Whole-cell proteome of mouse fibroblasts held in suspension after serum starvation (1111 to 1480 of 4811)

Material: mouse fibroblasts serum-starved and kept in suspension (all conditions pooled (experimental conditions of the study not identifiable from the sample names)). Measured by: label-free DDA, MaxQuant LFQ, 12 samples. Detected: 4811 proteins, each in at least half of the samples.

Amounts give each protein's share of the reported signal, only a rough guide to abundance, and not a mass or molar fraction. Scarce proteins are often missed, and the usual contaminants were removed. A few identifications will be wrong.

symbol,description,amount (ppm),detected_in
Tfrc,Transferrin receptor protein 1,130,12/12
Sec61b,Protein transport protein Sec61 subunit beta,130,12/12
Eif1ax,"Eukaryotic translation initiation factor 1A, X-chromosomal",130,12/12
Sod2,"Superoxide dismutase [Mn], mitochondrial",130,12/12
Cstf3,Cleavage stimulation factor subunit 3,130,12/12
Kif5b,Kinesin-1 heavy chain,130,12/12
Tecr,Very-long-chain enoyl-CoA reductase,130,12/12
Atp5mf,"ATP synthase F(0) complex subunit f, mitochondrial",130,11/12
Naa25,"N-alpha-acetyltransferase 25, NatB auxiliary subunit",130,12/12
Ahcyl1,S-adenosylhomocysteine hydrolase-like protein 1,130,12/12
Mbnl1,Muscleblind like splicing regulator 1,130,12/12
Shmt1,"Serine hydroxymethyltransferase, cytosolic",130,12/12
Bsg,Basigin,130,12/12
Kif11,Kinesin-like protein KIF11,130,12/12
Cyfip1,Cytoplasmic FMR1-interacting protein 1,130,12/12
Elp1,Elongator complex protein 1,130,12/12
Rbms2,"RNA-binding motif, single-stranded-interacting protein 2",130,12/12
Txndc12,Thioredoxin domain-containing protein 12,130,11/12
Fxr2,RNA-binding protein FXR2,130,12/12
Snrpc,U1 small nuclear ribonucleoprotein C,130,12/12
Timm50,Mitochondrial import inner membrane translocase subunit TIM50,130,12/12
Tsr1,Pre-rRNA-processing protein TSR1 homolog,130,12/12
Pdlim1,PDZ and LIM domain protein 1,130,12/12
Hells,Lymphocyte-specific helicase,130,12/12
Nutf2,Nuclear transport factor 2,130,12/12
Ndc1,Nucleoporin NDC1,130,12/12
Kpna4,Importin subunit alpha-3,130,12/12
Prpf4,U4/U6 small nuclear ribonucleoprotein Prp4,130,12/12
Tnpo3,Transportin-3,130,12/12
Ubtf,Nucleolar transcription factor 1,130,12/12
Gfpt1,Glutamine--fructose-6-phosphate aminotransferase [isomerizing] 1,130,12/12
Cops6,COP9 signalosome complex subunit 6,130,12/12
Tmod3,Tropomodulin-3,130,12/12
Ubqln1,Ubiquilin-1,130,12/12
Mri1,Methylthioribose-1-phosphate isomerase,130,12/12
Pmpcb,Mitochondrial-processing peptidase subunit beta,130,12/12
Iars2,"Isoleucine--tRNA ligase, mitochondrial",130,12/12
Eif4e,Eukaryotic translation initiation factor 4E,130,12/12
Myh14,Myosin-14,130,12/12
Tnpo2,Transportin-2,130,12/12
Ankfy1,Rabankyrin-5,130,12/12
Dnajc13,DnaJ heat shock protein family (Hsp40) member C13,130,12/12
Pdcd5,Programmed cell death protein 5,130,12/12
Cisd1,CDGSH iron-sulfur domain-containing protein 1,130,12/12
Rbm8a,RNA-binding protein 8A,130,12/12
Ppp2r2a,Serine/threonine-protein phosphatase 2A 55 kDa regulatory subunit B alpha isoform,130,12/12
Lasp1,LIM and SH3 domain protein 1,130,12/12
Znf326,DBIRD complex subunit ZNF326,120,12/12
Pspc1,Paraspeckle component 1,120,12/12
Naxe,NAD(P)H-hydrate epimerase,120,12/12
Pafah1b2,Platelet-activating factor acetylhydrolase IB subunit alpha2,120,12/12
Plrg1,Pleiotropic regulator 1,120,12/12
Dock7,Dedicator of cytokinesis protein 7,120,12/12
Ythdf3,YTH domain-containing family protein 3,120,12/12
Sympk,Symplekin,120,12/12
Uchl3/Uchl4,Ubiquitin carboxyl-terminal hydrolase isozyme L3,120,12/12
Zfr,Zinc finger RNA-binding protein,120,12/12
Mat2a,S-adenosylmethionine synthase isoform type-2,120,12/12
Atad1,Outer mitochondrial transmembrane helix translocase,120,12/12
Psme3,Proteasome activator complex subunit 3,120,12/12
Dync1i2,Cytoplasmic dynein 1 intermediate chain 2,120,12/12
Nup107,Nuclear pore complex protein Nup107,120,12/12
Atp5if1,"ATPase inhibitor, mitochondrial",120,9/12
Nckap1,Nck-associated protein 1,120,12/12
Plxnb2,Plexin-B2,120,12/12
Usp39,Ubiquitin carboxyl-terminal hydrolase 39,120,12/12
Aatf,Protein AATF,120,12/12
Trip12,E3 ubiquitin-protein ligase TRIP12,120,12/12
Sf3b5,Splicing factor 3B subunit 5,120,12/12
Prpf40a,Pre-mRNA-processing factor 40 homolog A,120,12/12
Snw1,SNW domain-containing protein 1,120,12/12
Tcerg1,Transcription elongation regulator 1,120,12/12
Stat3,Signal transducer and activator of transcription 3,120,12/12
Xpnpep1,Xaa-Pro aminopeptidase 1,120,12/12
Ube4b,Ubiquitin conjugation factor E4 B,120,12/12
Eno3,Beta-enolase,120,12/12
Acsl4,Long-chain-fatty-acid--CoA ligase 4,120,12/12
Nifk,MKI67 FHA domain-interacting nucleolar phosphoprotein,120,12/12
Pop1,"Processing of precursor 1, ribonuclease P/MRP family, (S. cerevisiae)",120,12/12
Npm3,Nucleoplasmin-3,120,12/12
Crip2,Cysteine-rich protein 2,120,12/12
Chchd3,MICOS complex subunit Mic19,120,12/12
Srrm1,Serine/arginine repetitive matrix protein 1,120,12/12
Nop14,Nucleolar protein 14,120,12/12
Map1b,Microtubule-associated protein 1B,120,12/12
Rae1,mRNA export factor,120,12/12
Ranbp3,Ran-binding protein 3,120,12/12
Hip1,Huntingtin-interacting protein 1,120,12/12
Vapb,Vesicle-associated membrane protein-associated protein B,120,12/12
Pola1,DNA polymerase alpha catalytic subunit,120,12/12
Cnn2,Calponin-2,120,12/12
Sacm1l,Phosphatidylinositol-3-phosphatase SAC1,120,12/12
Ndufa4,Cytochrome c oxidase subunit NDUFA4,120,12/12
Stag2,Cohesin subunit SA-2,120,12/12
Larp7,La-related protein 7,120,12/12
Acot2,"Acyl-coenzyme A thioesterase 2, mitochondrial",120,12/12
Plod2,"Procollagen-lysine,2-oxoglutarate 5-dioxygenase 2",120,12/12
Rfc1,Replication factor C subunit 1,120,12/12
Snrpf,Small nuclear ribonucleoprotein F,120,12/12
Dnajc8,DnaJ homolog subfamily C member 8,120,12/12
Rrp9,U3 small nucleolar RNA-interacting protein 2,120,12/12
Mtpn,Myotrophin,120,12/12
Ppm1g,Protein phosphatase 1G,120,12/12
Sec24b,"SEC24 homolog B, COPII coat complex component",110,12/12
Cox6a1,"Cytochrome c oxidase subunit 6A1, mitochondrial",110,12/12
Adk,Adenosine kinase,110,12/12
Zmpste24,CAAX prenyl protease 1 homolog,110,12/12
Uqcrb,Cytochrome b-c1 complex subunit 7,110,12/12
Vps29,Vacuolar protein sorting-associated protein 29,110,12/12
Clta,Clathrin light chain A,110,12/12
Afg2a,ATPase family gene 2 protein homolog A,110,12/12
Palld,Palladin,110,12/12
Wdr77,Methylosome protein WDR77,110,12/12
Ube2d3/Ube2d2,Ubiquitin-conjugating enzyme E2 D3,110,12/12
Gnl3,Guanine nucleotide-binding protein-like 3,110,12/12
Ddah2,Putative hydrolase DDAH2,110,12/12
Echs1,"Enoyl-CoA hydratase, mitochondrial",110,12/12
Dbnl,Drebrin-like protein,110,12/12
Ndufb10,NADH dehydrogenase [ubiquinone] 1 beta subcomplex subunit 10,110,12/12
Vps26a,Vacuolar protein sorting-associated protein 26A,110,12/12
Ebna1bp2,Probable rRNA-processing protein EBP2,110,12/12
Psmd8,26S proteasome non-ATPase regulatory subunit 8,110,12/12
Rab1b,Ras-related protein Rab-1B,110,12/12
Hmgcl,"Hydroxymethylglutaryl-CoA lyase, mitochondrial",110,12/12
Scp2,Sterol carrier protein 2,110,12/12
Sec24c,"SEC24 homolog C, COPII coat complex component",110,12/12
Erp29,Endoplasmic reticulum resident protein 29,110,12/12
Ifitm3,Interferon-induced transmembrane protein 3,110,12/12
Sgpl1,Sphingosine-1-phosphate lyase 1,110,12/12
Mtx2,Metaxin-2,110,12/12
Exosc10,Exosome complex component 10,110,12/12
Csnk2a2,Casein kinase II subunit alpha',110,12/12
Prpf31,U4/U6 small nuclear ribonucleoprotein Prp31,110,12/12
Snx9,Sorting nexin-9,110,12/12
Ppp2r1b,Serine/threonine-protein phosphatase 2A 65 kDa regulatory subunit A beta isoform,110,12/12
Jpt2,Jupiter microtubule associated homolog 2,110,12/12
Bcas2,Pre-mRNA-splicing factor SPF27,110,12/12
Ndufv2,"NADH dehydrogenase [ubiquinone] flavoprotein 2, mitochondrial",110,12/12
Grwd1,Glutamate-rich WD repeat-containing protein 1,110,12/12
Cluh,Clustered mitochondria protein homolog,110,12/12
Lamb1,Laminin subunit beta-1,110,12/12
Larp4,La-related protein 4,110,12/12
Pcmt1,Protein-L-isoaspartate(D-aspartate) O-methyltransferase,110,12/12
Rpf2,Ribosome production factor 2 homolog,110,12/12
Tomm40,Mitochondrial import receptor subunit TOM40 homolog,110,12/12
Smpd4,Sphingomyelin phosphodiesterase 4,110,12/12
Cand2,Cullin-associated NEDD8-dissociated protein 2,110,12/12
Sec24d,"SEC24 homolog D, COPII coat complex component",110,12/12
Fkbp3,Peptidyl-prolyl cis-trans isomerase FKBP3,110,12/12
Wdr12,Ribosome biogenesis protein WDR12,110,12/12
Farp1,"FERM, ARHGEF and pleckstrin domain-containing protein 1",110,12/12
Rpl22l1,Ribosomal protein eL22-like 1,110,12/12
Fkbp11,Peptidyl-prolyl cis-trans isomerase FKBP11,110,12/12
Alad,Delta-aminolevulinic acid dehydratase,110,12/12
Tex10,Testis-expressed protein 10,110,12/12
Itpr3,"Inositol 1,4,5-trisphosphate-gated calcium channel ITPR3",110,12/12
Ndufb9,NADH dehydrogenase [ubiquinone] 1 beta subcomplex subunit 9,110,12/12
Rcn3,Reticulocalbin-3,110,12/12
Rpa3,Replication protein A 14 kDa subunit,110,12/12
Naa50,N-alpha-acetyltransferase 50,110,12/12
Nfix,Nuclear factor 1 X-type,110,12/12
Afdn,Afadin,110,12/12
Sfxn3,Sideroflexin-3,110,12/12
Ftsj3,pre-rRNA 2'-O-ribose RNA methyltransferase FTSJ3,110,12/12
Casp3,Caspase-3,100,12/12
Tbca,Tubulin-specific chaperone A,100,11/12
Stub1,E3 ubiquitin-protein ligase CHIP,100,12/12
Ilk,Scaffold protein ILK,100,12/12
Ap1g1,AP-1 complex subunit gamma-1,100,12/12
Nhp2,H/ACA ribonucleoprotein complex subunit 2,100,12/12
Wdr46,WD repeat-containing protein 46,100,12/12
Wdr3,WD repeat-containing protein 3,100,12/12
Slc25a1,"Tricarboxylate transport protein, mitochondrial",100,12/12
Tsn,Translin,100,12/12
Hars1,"Histidine--tRNA ligase, cytoplasmic",100,12/12
Timm44,Mitochondrial import inner membrane translocase subunit TIM44,100,12/12
Fip1l1,Pre-mRNA 3'-end-processing factor FIP1,100,12/12
Crkl,Crk-like protein,100,12/12
Cox7a2,"Cytochrome c oxidase subunit 7A2, mitochondrial",100,12/12
Atad3a,ATPase family AAA domain-containing protein 3A,100,12/12
Acadm,"Medium-chain specific acyl-CoA dehydrogenase, mitochondrial",100,12/12
Ethe1,"Persulfide dioxygenase ETHE1, mitochondrial",100,12/12
Uap1l1,UDP-N-acetylhexosamine pyrophosphorylase-like protein 1,100,12/12
Sephs1,"Selenide, water dikinase 1",100,12/12
IntS13,Integrator complex subunit 13,100,12/12
Mocs3,Adenylyltransferase and sulfurtransferase MOCS3,100,11/12
Emc1,ER membrane protein complex subunit 1,100,12/12
Rcn1,Reticulocalbin-1,100,12/12
Bud31,Protein BUD31 homolog,100,12/12
Pgm1,Phosphoglucomutase-1,100,12/12
Ddx47,Probable ATP-dependent RNA helicase DDX47,100,12/12
Sf3b4,Splicing factor 3B subunit 4,100,12/12
Tsfm,"Elongation factor Ts, mitochondrial",100,12/12
Golgb1,Golgin B1,100,12/12
Eef1e1,Eukaryotic translation elongation factor 1 epsilon-1,100,12/12
Ppfibp1,Liprin-beta-1,100,12/12
Arl3,ADP-ribosylation factor-like protein 3,100,12/12
Nadk2,"NAD kinase 2, mitochondrial",100,12/12
Dnajb1,DnaJ homolog subfamily B member 1,100,12/12
Cpox,"Oxygen-dependent coproporphyrinogen-III oxidase, mitochondrial",100,12/12
Srp54,Signal recognition particle subunit SRP54,100,12/12
Srsf11,Serine and arginine-rich splicing factor 11,100,12/12
Tor1aip1,Torsin-1A-interacting protein 1,100,12/12
Ak1,Adenylate kinase isoenzyme 1,100,12/12
Rsu1,Ras suppressor protein 1,100,12/12
Arl6ip5,PRA1 family protein 3,100,12/12
Rab5c,Ras-related protein Rab-5C,99,12/12
Ints1,Integrator complex subunit 1,99,12/12
Atad5,ATPase family AAA domain-containing protein 5,99,12/12
Srsf5,Serine/arginine-rich splicing factor 5,99,12/12
Mbd3,Methyl-CpG-binding domain protein 3,98,12/12
Rad23a,UV excision repair protein RAD23 homolog A,98,12/12
Mcmbp,Mini-chromosome maintenance complex-binding protein,98,12/12
Stat1,Signal transducer and activator of transcription 1,98,12/12
Blmh,Bleomycin hydrolase,98,12/12
Ewsr1,RNA-binding protein EWS,98,12/12
Glod4,Glyoxalase domain-containing protein 4,97,12/12
Tial1,Nucleolysin TIAR,97,12/12
Ndufs3,"NADH dehydrogenase [ubiquinone] iron-sulfur protein 3, mitochondrial",97,12/12
H2-D1,"H-2 class I histocompatibility antigen, D-B alpha chain",96,12/12
Abracl,Costars family protein ABRACL,96,12/12
Etfdh,"Electron transfer flavoprotein-ubiquinone oxidoreductase, mitochondrial",96,12/12
Plcb3,"1-phosphatidylinositol 4,5-bisphosphate phosphodiesterase beta-3",96,12/12
Kif4,Chromosome-associated kinesin KIF4,96,12/12
Atp2b1,Plasma membrane calcium-transporting ATPase 1,96,12/12
Cav1,Caveolin-1,96,12/12
Snrpe,Small nuclear ribonucleoprotein E,95,12/12
Lrpap1,Alpha-2-macroglobulin receptor-associated protein,95,12/12
Ddx27,Probable ATP-dependent RNA helicase DDX27,95,12/12
Dync1li1,Cytoplasmic dynein 1 light intermediate chain 1,95,12/12
Slc25a10,Mitochondrial dicarboxylate carrier,95,12/12
Mta1,Metastasis-associated protein MTA1,95,12/12
Dynlrb1,Dynein light chain roadblock-type 1,95,12/12
Sqstm1,Sequestosome-1,94,12/12
Stau1,Double-stranded RNA-binding protein Staufen homolog 1,94,12/12
Pdxk,Pyridoxal kinase,94,12/12
Napa,Alpha-soluble NSF attachment protein,94,12/12
Utp15,U3 small nucleolar RNA-associated protein 15 homolog,94,12/12
Macf1,"Microtubule-actin cross-linking factor 1, isoforms 1/2/3/4",94,12/12
Wbp11,WW domain-binding protein 11,94,12/12
Pfdn5,Prefoldin subunit 5,94,12/12
Atl2,Atlastin-2,94,12/12
Cwc15,Spliceosome-associated protein CWC15 homolog,93,12/12
Atrx,Transcriptional regulator ATRX,93,12/12
Ncoa5,Nuclear receptor coactivator 5,93,12/12
Ddx52,Probable ATP-dependent RNA helicase DDX52,93,12/12
Nfic,Nuclear factor 1 C-type,93,12/12
Acadsb,"Short/branched chain specific acyl-CoA dehydrogenase, mitochondrial",93,12/12
Tmem43,Transmembrane protein 43,93,12/12
Cast,Calpastatin,93,12/12
Golga2,Golgin subfamily A member 2,92,12/12
Map2k1,Dual specificity mitogen-activated protein kinase kinase 1,92,12/12
Nucb1,Nucleobindin-1,92,12/12
Rtn3,Reticulon-3,92,12/12
Ndufs2,"NADH dehydrogenase [ubiquinone] iron-sulfur protein 2, mitochondrial",92,12/12
Baiap2,BAR/IMD domain-containing adapter protein 2,92,12/12
Slfn9,Schlafen family member 9,92,12/12
Ahctf1,Protein ELYS,92,12/12
Ndufab1,"Acyl carrier protein, mitochondrial",92,12/12
Rbm10,RNA-binding protein 10,91,12/12
Dap3,Small ribosomal subunit protein mS29,91,12/12
Uba6,Ubiquitin-like modifier-activating enzyme 6,91,12/12
Mrc2,C-type mannose receptor 2,91,12/12
Rnps1,RNA-binding protein with serine-rich domain 1,91,12/12
Mrpl37,Large ribosomal subunit protein mL37,91,12/12
Cops7a,COP9 signalosome complex subunit 7a,91,12/12
Ppil1,Peptidyl-prolyl cis-trans isomerase-like 1,90,12/12
Gbf1,Golgi-specific brefeldin A-resistance guanine nucleotide exchange factor 1,90,12/12
Nup188,Nucleoporin NUP188,90,12/12
Ube2m,NEDD8-conjugating enzyme Ubc12,90,12/12
Oxr1,Oxidation resistance protein 1,90,12/12
Ogfr,Opioid growth factor receptor,90,12/12
Ptpn11,Tyrosine-protein phosphatase non-receptor type 11,90,12/12
Mcu,"Calcium uniporter protein, mitochondrial",90,12/12
Rras2,Ras-related protein R-Ras2,89,12/12
Itpa,Inosine triphosphate pyrophosphatase,89,12/12
Sh3gl1,Endophilin-A2,89,12/12
Pml,Protein PML,89,12/12
Chtop,Chromatin target of PRMT1 protein,89,12/12
Cul5,Cullin-5,89,12/12
Mrps22,Small ribosomal subunit protein mS22,88,12/12
Fn1,Fibronectin,88,12/12
Irgm1,Immunity-related GTPase family M protein 1,88,12/12
Utp18,U3 small nucleolar RNA-associated protein 18 homolog,88,12/12
Scfd1,Sec1 family domain-containing protein 1,88,12/12
Chaf1a,Chromatin assembly factor 1 subunit A,88,12/12
Hibadh,"3-hydroxyisobutyrate dehydrogenase, mitochondrial",88,12/12
Srcap,Snf2-related CREBBP activator protein,87,12/12
Ncor1,Nuclear receptor corepressor 1,87,12/12
Eif5,Eukaryotic translation initiation factor 5,87,12/12
Ifi204,Interferon-activable protein 204,87,12/12
Ndufa9,"NADH dehydrogenase [ubiquinone] 1 alpha subcomplex subunit 9, mitochondrial",87,12/12
Ubqln4,Ubiquilin-4,87,12/12
Ctbp1,C-terminal-binding protein 1,87,12/12
Dnttip2,Deoxynucleotidyltransferase terminal-interacting protein 2,86,12/12
Yars2,"Tyrosine--tRNA ligase, mitochondrial",86,12/12
Isoc2a,Isochorismatase domain-containing protein 2A,86,12/12
Rap1gds1,Rap1 GTPase-GDP dissociation stimulator 1,86,12/12
Lman1,Protein ERGIC-53,86,12/12
Dhx30,ATP-dependent RNA helicase DHX30,86,12/12
Lxn,Latexin,85,12/12
Mprip,Myosin phosphatase Rho-interacting protein,85,12/12
Dnpep,Aspartyl aminopeptidase,85,12/12
Glyr1,Cytokine-like nuclear factor N-PAC,85,12/12
Jpt1,Jupiter microtubule associated homolog 1,85,12/12
Uchl5,Ubiquitin carboxyl-terminal hydrolase isozyme L5,85,12/12
Anxa7,Annexin A7,85,12/12
Nup37,Nucleoporin Nup37,85,12/12
Akap8,A-kinase anchor protein 8,85,12/12
Niban1,Protein Niban 1,85,12/12
Pgm2,Phosphopentomutase,84,12/12
Ndufa12,NADH dehydrogenase [ubiquinone] 1 alpha subcomplex subunit 12,84,12/12
Iqgap3,IQ motif containing GTPase activating protein 3,84,12/12
Arfip1,Arfaptin-1,84,12/12
Fam98b,Protein FAM98B,84,12/12
Clpx,"ATP-dependent clpX-like chaperone, mitochondrial",84,12/12
Junb,Transcription factor JunB,84,12/12
Rbm15,RNA-binding protein 15,84,12/12
Dpp3,Dipeptidyl peptidase 3,84,12/12
Gnas,Guanine nucleotide-binding protein G(s) subunit alpha isoforms short,84,12/12
Noc4l,Nucleolar complex protein 4 homolog,84,12/12
Nampt,Nicotinamide phosphoribosyltransferase,84,12/12
Ndufa8,NADH dehydrogenase [ubiquinone] 1 alpha subcomplex subunit 8,83,12/12
Qki,KH domain-containing RNA-binding protein QKI,83,12/12
Racgap1,Rac GTPase-activating protein 1,83,12/12
Gorasp2,Golgi reassembly-stacking protein 2,83,12/12
Ehd4,EH domain-containing protein 4,83,12/12
Prkaca,cAMP-dependent protein kinase catalytic subunit alpha,83,12/12
Nfu1,"NFU1 iron-sulfur cluster scaffold homolog, mitochondrial",83,12/12
Atox1,Copper transport protein ATOX1,83,12/12
Arpc3,Actin-related protein 2/3 complex subunit 3,83,12/12
Mapk3,Mitogen-activated protein kinase 3,83,12/12
Cdk2,Cyclin-dependent kinase 2,83,12/12
Skic8,Superkiller complex protein 8,83,12/12
Sumo1,Small ubiquitin-related modifier 1,83,12/12
Tcirg1,V-type proton ATPase subunit a,82,12/12
Rab32,Ras-related protein Rab-32,82,12/12
Camk2g,Calcium/calmodulin-dependent protein kinase type II subunit gamma,82,12/12
Ppp1r14b,Protein phosphatase 1 regulatory subunit 14B,82,12/12
Nup88,Nuclear pore complex protein Nup88,82,12/12
Mrpl10,Large ribosomal subunit protein uL10m,82,12/12
Seh1l,Nucleoporin SEH1,82,12/12
Slc25a20,Mitochondrial carnitine/acylcarnitine carrier protein,82,12/12
Gsk3b,Glycogen synthase kinase-3 beta,82,12/12
Polr2e,"DNA-directed RNA polymerases I, II, and III subunit RPABC1",82,12/12
Smarce1,SWI/SNF-related matrix-associated actin-dependent regulator of chromatin subfamily E member 1,81,12/12
Nae1,NEDD8-activating enzyme E1 regulatory subunit,81,12/12
Ppp1r8,Nuclear inhibitor of protein phosphatase 1,81,12/12
Cobll1,Cordon-bleu protein-like 1,81,12/12
Gsr,"Glutathione reductase, mitochondrial",81,12/12
Urb1,Nucleolar pre-ribosomal-associated protein 1,81,12/12
Arf5,ADP-ribosylation factor 5,81,12/12
Chordc1,Cysteine and histidine-rich domain-containing protein 1,81,12/12
Aip,AH receptor-interacting protein,81,12/12
Cpsf1,Cleavage and polyadenylation specificity factor subunit 1,81,12/12
Mogs,Mannosyl-oligosaccharide glucosidase,80,12/12
Syne1,Nesprin-1,80,10/12
Anln,Anillin,80,12/12
Mms19,MMS19 nucleotide excision repair protein homolog,80,12/12
Cd9,CD9 antigen,80,12/12
Pbrm1,Protein polybromo-1,80,12/12
Ppp3ca,Protein phosphatase 3 catalytic subunit alpha,80,12/12
Rbm28,RNA-binding protein 28,80,12/12
Prim2,DNA primase large subunit,80,12/12
Mrto4,mRNA turnover protein 4 homolog,80,12/12
Fhod1,FH1/FH2 domain-containing protein 1,80,12/12
Ctsl,Procathepsin L,79,12/12
Chchd2,Coiled-coil-helix-coiled-coil-helix domain-containing protein 2,79,12/12
Gng12,Guanine nucleotide-binding protein G(I)/G(S)/G(O) subunit gamma-12,79,12/12
Aaas,Aladin,79,12/12